MCU (Mitochondrial calcium uniporter) in Canis lupus [F1PD15]

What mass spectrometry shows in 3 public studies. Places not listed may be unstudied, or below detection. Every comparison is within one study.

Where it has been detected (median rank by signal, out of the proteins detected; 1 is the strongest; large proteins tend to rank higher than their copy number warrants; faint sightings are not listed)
  mammary tumor [no. 1200 of 2000 (1 study)]
  endothelial colony-forming cells [no. 3200 of 7200 (1 study)]

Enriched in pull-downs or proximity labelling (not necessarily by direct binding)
  claudin 14 pull-down vs GFP alone [anti-GFP pull-downs from MDCK-C7 cells expressing tagged human claudins or GFP]: 2.5-fold (n=4)
  claudin 18.1 pull-down vs GFP alone [anti-GFP pull-downs from MDCK-C7 cells expressing tagged human claudins or GFP]: 3.5-fold (n=4)
  claudin 18.2 pull-down vs GFP alone [anti-GFP pull-downs from MDCK-C7 cells expressing tagged human claudins or GFP]: 3.3-fold (n=4)
  claudin 24 pull-down vs GFP alone [anti-GFP pull-downs from MDCK-C7 cells expressing tagged human claudins or GFP]: 2.5-fold (n=4)
  claudin 9 pull-down vs GFP alone [anti-GFP pull-downs from MDCK-C7 cells expressing tagged human claudins or GFP]: 2.9-fold (n=4)